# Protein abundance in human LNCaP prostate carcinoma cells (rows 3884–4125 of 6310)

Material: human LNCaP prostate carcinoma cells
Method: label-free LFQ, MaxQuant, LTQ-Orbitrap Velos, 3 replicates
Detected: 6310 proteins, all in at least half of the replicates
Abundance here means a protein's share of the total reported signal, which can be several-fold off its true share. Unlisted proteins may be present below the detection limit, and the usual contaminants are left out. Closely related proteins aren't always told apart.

| Rank | Gene | Accession | Name | Abundance (ppm) | Seen in |
| --- | --- | --- | --- | --- | --- |
| 3884 | DDX49 | Q9Y6V7 | Probable ATP-dependent RNA helicase DDX49 | 24 | 3/3 |
| 3885 | ADCK1 | Q86TW2 | AarF domain-containing protein kinase 1 | 24 | 3/3 |
| 3886 | TTC27 | Q6P3X3 | Tetratricopeptide repeat protein 27 | 24 | 3/3 |
| 3887 | FAM98C | Q17RN3 | Protein FAM98C | 24 | 3/3 |
| 3888 | STK25 | O00506 | Serine/threonine-protein kinase 25 | 24 | 3/3 |
| 3889 | MOSPD2 | Q8NHP6 | Motile sperm domain-containing protein 2 | 24 | 3/3 |
| 3890 | XRCC4 | Q13426 | DNA repair protein XRCC4 | 24 | 3/3 |
| 3891 | DHX40 | Q8IX18 | Probable ATP-dependent RNA helicase DHX40 | 24 | 3/3 |
| 3892 | MRPL32 | Q9BYC8 | Large ribosomal subunit protein bL32m | 24 | 3/3 |
| 3893 | SNX8 | Q9Y5X2 | Sorting nexin-8 | 24 | 3/3 |
| 3894 | CLCN7 | P51798 | H(+)/Cl(-) exchange transporter 7 | 24 | 3/3 |
| 3895 | ANKRD17 | O75179 | Ankyrin repeat domain-containing protein 17 | 24 | 3/3 |
| 3896 | MCU | Q8NE86 | Calcium uniporter protein, mitochondrial | 24 | 3/3 |
| 3897 | DOCK5 | Q9H7D0 | Dedicator of cytokinesis protein 5 | 24 | 3/3 |
| 3898 | TMBIM6 | P55061 | Bax inhibitor 1 | 24 | 2/3 |
| 3899 | GCLC | P48506 | Glutamate--cysteine ligase catalytic subunit | 24 | 3/3 |
| 3900 | RGS10 | O43665 | Regulator of G-protein signaling 10 | 24 | 3/3 |
| 3901 | MOCS3 | O95396 | Adenylyltransferase and sulfurtransferase MOCS3 | 24 | 3/3 |
| 3902 | CLDN7 | O95471 | Claudin-7 | 24 | 3/3 |
| 3903 | SCAF1 | Q9H7N4 | Splicing factor, arginine/serine-rich 19 | 24 | 3/3 |
| 3904 | DGAT1 | O75907 | Diacylglycerol O-acyltransferase 1 | 23 | 3/3 |
| 3905 | RBKS | Q9H477 | Ribokinase | 23 | 3/3 |
| 3906 | PDLIM1 | O00151 | PDZ and LIM domain protein 1 | 23 | 3/3 |
| 3907 | DLGAP4 | Q9Y2H0 | Disks large-associated protein 4 | 23 | 3/3 |
| 3908 | ATP11B | Q9Y2G3 | Phospholipid-transporting ATPase IF | 23 | 3/3 |
| 3909 | PDE6D | O43924 | Retinal rod rhodopsin-sensitive cGMP 3',5'-cyclic phosphodiesterase subunit delta | 23 | 3/3 |
| 3910 | NOL8 | Q76FK4 | Nucleolar protein 8 | 23 | 3/3 |
| 3911 | MPP7 | Q5T2T1 | MAGUK p55 subfamily member 7 | 23 | 3/3 |
| 3912 | FARP1 | Q9Y4F1 | FERM, ARHGEF and pleckstrin domain-containing protein 1 | 23 | 3/3 |
| 3913 | DAPK3 | O43293 | Death-associated protein kinase 3 | 23 | 3/3 |
| 3914 | CXXC1 | Q9P0U4 | CXXC-type zinc finger protein 1 | 23 | 3/3 |
| 3915 | ISY1 | Q9ULR0 | Pre-mRNA-splicing factor ISY1 homolog | 23 | 3/3 |
| 3916 | CEP97 | Q8IW35 | Centrosomal protein of 97 kDa | 23 | 3/3 |
| 3917 | TOX4 | O94842 | TOX high mobility group box family member 4 | 23 | 3/3 |
| 3918 | SRC | P12931 | Proto-oncogene tyrosine-protein kinase Src | 23 | 3/3 |
| 3919 | YJU2 | Q9BW85 | Splicing factor YJU2 | 23 | 3/3 |
| 3920 | KIDINS220 | Q9ULH0 | Kinase D-interacting substrate of 220 kDa | 23 | 3/3 |
| 3921 | BRCC3 | P46736 | Lys-63-specific deubiquitinase BRCC36 | 23 | 3/3 |
| 3922 | TOP1MT | Q969P6 | DNA topoisomerase I, mitochondrial | 23 | 2/3 |
| 3923 | SHPK | Q9UHJ6 | Sedoheptulokinase | 23 | 3/3 |
| 3924 | MYO1E | Q12965 | Unconventional myosin-Ie | 23 | 3/3 |
| 3925 | GNB2 | P62879 | Guanine nucleotide-binding protein G(I)/G(S)/G(T) subunit beta-2 | 23 | 3/3 |
| 3926 | MOB2 | Q70IA6 | MOB kinase activator 2 | 23 | 3/3 |
| 3927 | SMIM20 | Q8N5G0 | Small integral membrane protein 20 | 23 | 2/3 |
| 3928 | COQ8B | Q96D53 | Atypical kinase COQ8B, mitochondrial | 23 | 3/3 |
| 3929 | PIGO | Q8TEQ8 | GPI ethanolamine phosphate transferase 3, catalytic subunit | 23 | 3/3 |
| 3930 | NPC1 | O15118 | NPC intracellular cholesterol transporter 1 | 23 | 3/3 |
| 3931 | VPS51 | Q9UID3 | Vacuolar protein sorting-associated protein 51 homolog | 23 | 3/3 |
| 3932 | TTC1 | Q99614 | Tetratricopeptide repeat protein 1 | 23 | 3/3 |
| 3933 | MSTO1 | Q9BUK6 | Protein misato homolog 1 | 23 | 3/3 |
| 3934 | SBF1 | O95248 | Myotubularin-related protein 5 | 23 | 3/3 |
| 3935 | SREK1 | Q8WXA9 | Splicing regulatory glutamine/lysine-rich protein 1 | 23 | 3/3 |
| 3936 | NCAPD3 | P42695 | Condensin-2 complex subunit D3 | 23 | 3/3 |
| 3937 | ISYNA1 | Q9NPH2 | Inositol-3-phosphate synthase 1 | 23 | 3/3 |
| 3938 | VPS41 | P49754 | Vacuolar protein sorting-associated protein 41 homolog | 23 | 3/3 |
| 3939 | BECN1 | Q14457 | Beclin-1 | 23 | 3/3 |
| 3940 | TMEM209 | Q96SK2 | Transmembrane protein 209 | 23 | 3/3 |
| 3941 | NT5C3B | Q969T7 | 7-methylguanosine phosphate-specific 5'-nucleotidase | 23 | 2/3 |
| 3942 | CBX6 | O95503 | Chromobox protein homolog 6 | 23 | 3/3 |
| 3943 | PIP4K2A | P48426 | Phosphatidylinositol 5-phosphate 4-kinase type-2 alpha | 23 | 3/3 |
| 3944 | MNX1 | P50219 | Motor neuron and pancreas homeobox protein 1 | 23 | 3/3 |
| 3945 | ARID4A | P29374 | AT-rich interactive domain-containing protein 4A | 23 | 3/3 |
| 3946 | NECTIN2 | Q92692 | Nectin-2 | 23 | 3/3 |
| 3947 | TMEM165 | Q9HC07 | Putative divalent cation/proton antiporter TMEM165 | 23 | 3/3 |
| 3948 | POU2F1 | P14859 | POU domain, class 2, transcription factor 1 | 23 | 3/3 |
| 3949 | ADRM1 | Q16186 | Proteasomal ubiquitin receptor ADRM1 | 23 | 3/3 |
| 3950 | ARMC6 | Q6NXE6 | Armadillo repeat-containing protein 6 | 23 | 3/3 |
| 3951 | VPS36 | Q86VN1 | Vacuolar protein-sorting-associated protein 36 | 23 | 3/3 |
| 3952 | TDRKH | Q9Y2W6 | Tudor and KH domain-containing protein | 23 | 3/3 |
| 3953 | DYNC2H1 | Q8NCM8 | Cytoplasmic dynein 2 heavy chain 1 | 23 | 3/3 |
| 3954 | TAP1 | Q03518 | Antigen peptide transporter 1 | 23 | 3/3 |
| 3955 | CHD6 | Q8TD26 | Chromodomain-helicase-DNA-binding protein 6 | 23 | 3/3 |
| 3956 | PARVA | Q9NVD7 | Alpha-parvin | 23 | 3/3 |
| 3957 | RPS4Y1 | P22090 | Small ribosomal subunit protein eS4, Y isoform 1 | 23 | 3/3 |
| 3958 | LAPTM4A | Q15012 | Lysosomal-associated transmembrane protein 4A | 23 | 2/3 |
| 3959 | PKP2 | Q99959 | Plakophilin-2 | 23 | 3/3 |
| 3960 | OGFR | Q05BV5 | OGFR protein | 23 | 3/3 |
| 3961 | WDR33 | Q9C0J8 | pre-mRNA 3' end processing protein WDR33 | 23 | 3/3 |
| 3962 | ITCH | Q96J02 | E3 ubiquitin-protein ligase Itchy homolog | 23 | 3/3 |
| 3963 | DIP2B | Q9P265 | Disco-interacting protein 2 homolog B | 23 | 3/3 |
| 3964 | IFT74 | Q96LB3 | Intraflagellar transport protein 74 homolog | 23 | 3/3 |
| 3965 | MBD1 | Q9UIS9 | Methyl-CpG-binding domain protein 1 | 23 | 3/3 |
| 3966 | PRNP | P04156 | Major prion protein | 23 | 3/3 |
| 3967 | GTPBP3 | Q969Y2 | 5-taurinomethyluridine-[tRNA] synthase subunit GTPB3, mitochondrial | 23 | 3/3 |
| 3968 | SLC6A8 | P48029 | Sodium- and chloride-dependent creatine transporter 1 | 22 | 3/3 |
| 3969 | PSMG3 | Q9BT73 | Proteasome assembly chaperone 3 | 22 | 3/3 |
| 3970 | FRMD8 | Q9BZ67 | FERM domain-containing protein 8 | 22 | 3/3 |
| 3971 | FOXRED2 | Q8IWF2 | FAD-dependent oxidoreductase domain-containing protein 2 | 22 | 3/3 |
| 3972 | SLC5A3 | P53794 | Sodium/myo-inositol cotransporter | 22 | 3/3 |
| 3973 | PLPP6 | Q8IY26 | Polyisoprenoid diphosphate/phosphate phosphohydrolase PLPP6 | 22 | 3/3 |
| 3974 | COMMD8 | Q9NX08 | COMM domain-containing protein 8 | 22 | 3/3 |
| 3975 | RFX1 | P22670 | MHC class II regulatory factor RFX1 | 22 | 3/3 |
| 3976 | PPP2R5A | Q15172 | Serine/threonine-protein phosphatase 2A 56 kDa regulatory subunit alpha isoform | 22 | 3/3 |
| 3977 | PIGG | Q5H8A4 | GPI ethanolamine phosphate transferase 2, catalytic subunit | 22 | 3/3 |
| 3978 | UPRT | Q96BW1 | Uracil phosphoribosyltransferase homolog | 22 | 3/3 |
| 3979 | HSDL1 | Q3SXM5 | Inactive hydroxysteroid dehydrogenase-like protein 1 | 22 | 3/3 |
| 3980 | TMEM97 | Q5BJF2 | Sigma intracellular receptor 2 | 22 | 3/3 |
| 3981 | SMAD1 | Q15797 | Mothers against decapentaplegic homolog 1 | 22 | 3/3 |
| 3982 | TTC17 | Q96AE7 | Tetratricopeptide repeat protein 17 | 22 | 3/3 |
| 3983 | ATG9A | Q7Z3C6 | Autophagy-related protein 9A | 22 | 3/3 |
| 3984 | RBPJ | Q06330 | Recombining binding protein suppressor of hairless | 22 | 3/3 |
| 3985 | BNIP3L | O60238 | BCL2/adenovirus E1B 19 kDa protein-interacting protein 3-like | 22 | 3/3 |
| 3986 | STK4 | Q13043 | Serine/threonine-protein kinase 4 | 22 | 3/3 |
| 3987 | ALG8 | Q9BVK2 | Dolichyl pyrophosphate Glc1Man9GlcNAc2 alpha-1,3-glucosyltransferase | 22 | 3/3 |
| 3988 | ETNK1 | Q9HBU6 | Ethanolamine kinase 1 | 22 | 3/3 |
| 3989 | POMT2 | Q9UKY4 | Protein O-mannosyl-transferase 2 | 22 | 3/3 |
| 3990 | TBC1D2 | Q9BYX2 | TBC1 domain family member 2A | 22 | 2/3 |
| 3991 | REXO4 | Q9GZR2 | RNA exonuclease 4 | 22 | 3/3 |
| 3992 | PEX14 | O75381 | Peroxisomal membrane protein PEX14 | 22 | 3/3 |
| 3993 | TSC1 | Q92574 | Hamartin | 22 | 3/3 |
| 3994 | ZC3H7A | Q8IWR0 | Zinc finger CCCH domain-containing protein 7A | 22 | 3/3 |
| 3995 | CDK13 | Q14004 | Cyclin-dependent kinase 13 | 22 | 3/3 |
| 3996 | PTPRA | P18433 | Receptor-type tyrosine-protein phosphatase alpha | 22 | 3/3 |
| 3997 | ASAP2 | O43150 | Arf-GAP with SH3 domain, ANK repeat and PH domain-containing protein 2 | 22 | 3/3 |
| 3998 | KAT6A | Q92794 | Histone acetyltransferase KAT6A | 22 | 3/3 |
| 3999 | TIGAR | Q9NQ88 | Fructose-2,6-bisphosphatase TIGAR | 22 | 3/3 |
| 4000 | GLIPR2 | Q9H4G4 | Golgi-associated plant pathogenesis-related protein 1 | 22 | 3/3 |
| 4001 | KIAA0319L | Q8IZA0 | Dyslexia-associated protein KIAA0319-like protein | 22 | 3/3 |
| 4002 | RETREG3 | Q86VR2 | Reticulophagy regulator 3 | 22 | 3/3 |
| 4003 | TAOK1 | Q7L7X3 | Serine/threonine-protein kinase TAO1 | 22 | 3/3 |
| 4004 | EPHB4 | P54760 | Ephrin type-B receptor 4 | 22 | 3/3 |
| 4005 | ST14 | Q9Y5Y6 | Suppressor of tumorigenicity 14 protein | 22 | 3/3 |
| 4006 | TRIP10 | Q15642 | Cdc42-interacting protein 4 | 22 | 3/3 |
| 4007 | ARMC8 | Q8IUR7 | Armadillo repeat-containing protein 8 | 22 | 3/3 |
| 4008 | CEP41 | Q9BYV8 | Centrosomal protein of 41 kDa | 22 | 3/3 |
| 4009 | COMMD2 | Q86X83 | COMM domain-containing protein 2 | 22 | 3/3 |
| 4010 | AARS2 | Q5JTZ9 | Alanine--tRNA ligase, mitochondrial | 22 | 3/3 |
| 4011 | B4GALT4 | O60513 | Beta-1,4-galactosyltransferase 4 | 22 | 3/3 |
| 4012 | USP40 | Q9NVE5 | Ubiquitin carboxyl-terminal hydrolase 40 | 22 | 3/3 |
| 4013 | PHACTR4 | Q8IZ21 | Phosphatase and actin regulator 4 | 22 | 3/3 |
| 4014 | ARSB | P15848 | Arylsulfatase B | 22 | 3/3 |
| 4015 | FBXO7 | Q9Y3I1 | F-box only protein 7 | 22 | 3/3 |
| 4016 | PUM2 | Q8TB72 | Pumilio homolog 2 | 22 | 3/3 |
| 4017 | PTMS | P20962 | Parathymosin | 22 | 3/3 |
| 4018 | ARGLU1 | Q9NWB6 | Arginine and glutamate-rich protein 1 | 22 | 3/3 |
| 4019 | KIAA2013 | Q8IYS2 | Uncharacterized protein KIAA2013 | 22 | 3/3 |
| 4020 | CTSF | Q9UBX1 | Cathepsin F | 22 | 3/3 |
| 4021 | GTF2A2 | P52657 | Transcription initiation factor IIA subunit 2 | 22 | 3/3 |
| 4022 | HIRIP3 | Q9BW71 | HIRA-interacting protein 3 | 22 | 3/3 |
| 4023 | RMC1 | Q96DM3 | Regulator of MON1-CCZ1 complex | 22 | 3/3 |
| 4024 | KPNA6 | O60684 | Importin subunit alpha-7 | 21 | 3/3 |
| 4025 | ALDH16A1 | Q8IZ83 | Aldehyde dehydrogenase family 16 member A1 | 21 | 3/3 |
| 4026 | ARHGEF16 | Q5VV41 | Rho guanine nucleotide exchange factor 16 | 21 | 3/3 |
| 4027 | HS1BP3 | Q53T59 | HCLS1-binding protein 3 | 21 | 3/3 |
| 4028 | XPO4 | Q9C0E2 | Exportin-4 | 21 | 3/3 |
| 4029 | WRAP53 | Q9BUR4 | Telomerase Cajal body protein 1 | 21 | 3/3 |
| 4030 | APLP2 | Q06481 | Amyloid beta precursor like protein 2 | 21 | 3/3 |
| 4031 | SPON2 | Q9BUD6 | Spondin-2 | 21 | 3/3 |
| 4032 | GAN | Q9H2C0 | Gigaxonin | 21 | 3/3 |
| 4033 | LENG9 | Q96B70 | Leukocyte receptor cluster member 9 | 21 | 3/3 |
| 4034 | UCKL1 | Q9NWZ5 | Uridine-cytidine kinase-like 1 | 21 | 3/3 |
| 4035 | QTRT2 | Q9H974 | Queuine tRNA-ribosyltransferase accessory subunit 2 | 21 | 3/3 |
| 4036 | ACBD5 | Q5T8D3 | Acyl-CoA-binding domain-containing protein 5 | 21 | 3/3 |
| 4037 | MRPL27 | Q9P0M9 | Large ribosomal subunit protein bL27m | 21 | 3/3 |
| 4038 | IGFBP2 | P18065 | Insulin-like growth factor-binding protein 2 | 21 | 3/3 |
| 4039 | DPP8 | Q6V1X1 | Dipeptidyl peptidase 8 | 21 | 3/3 |
| 4040 | CCDC127 | Q96BQ5 | Coiled-coil domain-containing protein 127 | 21 | 2/3 |
| 4041 | TIMELESS | Q9UNS1 | Protein timeless homolog | 21 | 3/3 |
| 4042 | TCEAL4 | Q96EI5 | Transcription elongation factor A protein-like 4 | 21 | 3/3 |
| 4043 | MTMR10 | Q9NXD2 | Myotubularin-related protein 10 | 21 | 2/3 |
| 4044 | DUS1L | Q6P1R4 | tRNA-dihydrouridine(16/17) synthase [NAD(P)(+)]-like | 21 | 3/3 |
| 4045 | NDUFAF1 | Q9Y375 | Complex I intermediate-associated protein 30, mitochondrial | 21 | 3/3 |
| 4046 | S100P | P25815 | Protein S100-P | 21 | 3/3 |
| 4047 | TBC1D10B | Q4KMP7 | TBC1 domain family member 10B | 21 | 3/3 |
| 4048 | KIN | O60870 | DNA/RNA-binding protein KIN17 | 21 | 3/3 |
| 4049 | SPICE1 | Q8N0Z3 | Spindle and centriole-associated protein 1 | 21 | 2/3 |
| 4050 | RAF1 | P04049 | RAF proto-oncogene serine/threonine-protein kinase | 21 | 3/3 |
| 4051 | UBQLN4 | Q9NRR5 | Ubiquilin-4 | 21 | 3/3 |
| 4052 | CNOT2 | Q9NZN8 | CCR4-NOT transcription complex subunit 2 | 21 | 3/3 |
| 4053 | DPH6 | Q7L8W6 | Diphthine--ammonia ligase | 21 | 3/3 |
| 4054 | TTC7B | Q86TV6 | Tetratricopeptide repeat protein 7B | 21 | 3/3 |
| 4055 | MED10 | Q9BTT4 | Mediator of RNA polymerase II transcription subunit 10 | 21 | 3/3 |
| 4056 | B4DT66 | B4DT66 | cDNA FLJ55367, highly similar to Rattus norvegicus SDA1 domain containing 1 (Sdad1), mRNA | 21 | 2/3 |
| 4057 | RIPK1 | Q13546 | Receptor-interacting serine/threonine-protein kinase 1 | 21 | 3/3 |
| 4058 | PPP4R1 | Q8TF05 | Serine/threonine-protein phosphatase 4 regulatory subunit 1 | 21 | 3/3 |
| 4059 | IKBKB | O14920 | Inhibitor of nuclear factor kappa-B kinase subunit beta | 21 | 3/3 |
| 4060 | GTPBP6 | O43824 | Putative GTP-binding protein 6 | 21 | 3/3 |
| 4061 | CCNT1 | O60563 | Cyclin-T1 | 21 | 3/3 |
| 4062 | QKI | Q96PU8 | KH domain-containing RNA-binding protein QKI | 21 | 3/3 |
| 4063 | FYTTD1 | Q96QD9 | UAP56-interacting factor | 21 | 3/3 |
| 4064 | SEC22A | Q96IW7 | Vesicle-trafficking protein SEC22a | 21 | 2/3 |
| 4065 | HMMR | O75330 | Hyaluronan mediated motility receptor | 21 | 2/3 |
| 4066 | SDE2 | Q6IQ49 | Splicing regulator SDE2 | 21 | 2/3 |
| 4067 | AGO1 | Q9UL18 | Protein argonaute-1 | 21 | 3/3 |
| 4068 | PPP2R5E | Q16537 | Serine/threonine-protein phosphatase 2A 56 kDa regulatory subunit epsilon isoform | 21 | 3/3 |
| 4069 | EXOC3 | O60645 | Exocyst complex component 3 | 21 | 3/3 |
| 4070 | CRABP2 | P29373 | Cellular retinoic acid-binding protein 2 | 21 | 3/3 |
| 4071 | MCM3AP | O60318 | Germinal-center associated nuclear protein | 21 | 3/3 |
| 4072 | B2M | P61769 | Beta-2-microglobulin | 21 | 3/3 |
| 4073 | NUDT1 | P36639 | Oxidized purine nucleoside triphosphate hydrolase | 21 | 3/3 |
| 4074 | RNF113A | O15541 | E3 ubiquitin-protein ligase RNF113A | 21 | 3/3 |
| 4075 | CAPN7 | Q9Y6W3 | Calpain-7 | 21 | 3/3 |
| 4076 | NOL12 | Q9UGY1 | Nucleolar protein 12 | 21 | 3/3 |
| 4077 | CYBC1 | Q9BQA9 | Cytochrome b-245 chaperone 1 | 21 | 3/3 |
| 4078 | SENP2 | Q9HC62 | Sentrin-specific protease 2 | 21 | 3/3 |
| 4079 | TTC9C | Q8N5M4 | Tetratricopeptide repeat protein 9C | 21 | 3/3 |
| 4080 | CDK5RAP1 | Q96SZ6 | Mitochondrial tRNA methylthiotransferase CDK5RAP1 | 21 | 3/3 |
| 4081 | ABHD3 | Q8WU67 | Phospholipase ABHD3 | 21 | 3/3 |
| 4082 | SPINT2 | O43291 | Kunitz-type protease inhibitor 2 | 21 | 3/3 |
| 4083 | APTX | Q7Z2E3 | Aprataxin | 21 | 3/3 |
| 4084 | CCDC186 | Q7Z3E2 | Coiled-coil domain-containing protein 186 | 21 | 3/3 |
| 4085 | PAK4 | O96013 | Serine/threonine-protein kinase PAK 4 | 21 | 3/3 |
| 4086 | MICAL3 | Q7RTP6 | [F-actin]-monooxygenase MICAL3 | 21 | 3/3 |
| 4087 | TMEM161A | Q9NX61 | Transmembrane protein 161A | 21 | 3/3 |
| 4088 | TRAPPC12 | Q8WVT3 | Trafficking protein particle complex subunit 12 | 21 | 3/3 |
| 4089 | ZFHX4 | Q86UP3 | Zinc finger homeobox protein 4 | 21 | 2/3 |
| 4090 | TJAP1 | Q5JTD0 | Tight junction-associated protein 1 | 21 | 3/3 |
| 4091 | ALG3 | Q92685 | Dol-P-Man:Man(5)GlcNAc(2)-PP-Dol alpha-1,3-mannosyltransferase | 21 | 3/3 |
| 4092 | MED27 | Q6P2C8 | Mediator of RNA polymerase II transcription subunit 27 | 21 | 3/3 |
| 4093 | SRSF4 | Q08170 | Serine/arginine-rich splicing factor 4 | 20 | 3/3 |
| 4094 | DICER1 | Q9UPY3 | Endoribonuclease Dicer | 20 | 3/3 |
| 4095 | DDX59 | Q5T1V6 | Probable ATP-dependent RNA helicase DDX59 | 20 | 3/3 |
| 4096 | ENTPD6 | O75354 | Ectonucleoside triphosphate diphosphohydrolase 6 | 20 | 3/3 |
| 4097 | RPS29 | P62273 | Small ribosomal subunit protein uS14 | 20 | 3/3 |
| 4098 | FASTKD1/GTPBP3 | Q53R41 | FAST kinase domain-containing protein 1, mitochondrial | 20 | 3/3 |
| 4099 | USP3 | Q9Y6I4 | Ubiquitin carboxyl-terminal hydrolase 3 | 20 | 3/3 |
| 4100 | N4BP2L2 | Q92802 | NEDD4-binding protein 2-like 2 | 20 | 3/3 |
| 4101 | RPAP2 | Q8IXW5 | Putative RNA polymerase II subunit B1 CTD phosphatase RPAP2 | 20 | 2/3 |
| 4102 | PIK3R2 | O00459 | Phosphatidylinositol 3-kinase regulatory subunit beta | 20 | 3/3 |
| 4103 | MFSD10 | Q14728 | Major facilitator superfamily domain-containing protein 10 | 20 | 2/3 |
| 4104 | CDS1 | Q92903 | Phosphatidate cytidylyltransferase 1 | 20 | 2/3 |
| 4105 | MKRN2 | Q9H000 | E3 ubiquitin-protein ligase makorin-2 | 20 | 3/3 |
| 4106 | CWF19L1 | Q69YN2 | CWF19-like protein 1 | 20 | 3/3 |
| 4107 | DCTD | P32321 | Deoxycytidylate deaminase | 20 | 3/3 |
| 4108 | RAB6B | Q9NRW1 | Ras-related protein Rab-6B | 20 | 3/3 |
| 4109 | TMEM68 | Q96MH6 | DGAT1/2-independent enzyme synthesizing storage lipids | 20 | 3/3 |
| 4110 | TAF9 | Q16594 | Transcription initiation factor TFIID subunit 9 | 20 | 3/3 |
| 4111 | PUS3 | Q9BZE2 | tRNA pseudouridine(38/39) synthase | 20 | 3/3 |
| 4112 | NOB1 | Q9ULX3 | RNA-binding protein NOB1 | 20 | 3/3 |
| 4113 | TMCO1 | Q9UM00 | Calcium load-activated calcium channel | 20 | 3/3 |
| 4114 | CEP170B | Q9Y4F5 | Centrosomal protein of 170 kDa protein B | 20 | 3/3 |
| 4115 | HOOK3 | Q86VS8 | Protein Hook homolog 3 | 20 | 3/3 |
| 4116 | BOD1L1 | Q8NFC6 | Biorientation of chromosomes in cell division protein 1-like 1 | 20 | 3/3 |
| 4117 | MDP1 | Q86V88 | Magnesium-dependent phosphatase 1 | 20 | 3/3 |
| 4118 | ANKRD28 | O15084 | Serine/threonine-protein phosphatase 6 regulatory ankyrin repeat subunit A | 20 | 3/3 |
| 4119 | REPS1 | Q96D71 | RalBP1-associated Eps domain-containing protein 1 | 20 | 3/3 |
| 4120 | HIKESHI | Q53FT3 | Protein Hikeshi | 20 | 3/3 |
| 4121 | TPRG1L | Q5T0D9 | Tumor protein p63-regulated gene 1-like protein | 20 | 3/3 |
| 4122 | SMAD4 | Q13485 | Mothers against decapentaplegic homolog 4 | 20 | 3/3 |
| 4123 | LGMN | Q99538 | Legumain | 20 | 3/3 |
| 4124 | MRPS26 | Q9BYN8 | Small ribosomal subunit protein mS26 | 20 | 3/3 |
| 4125 | SNAP23 | O00161 | Synaptosomal-associated protein 23 | 20 | 3/3 |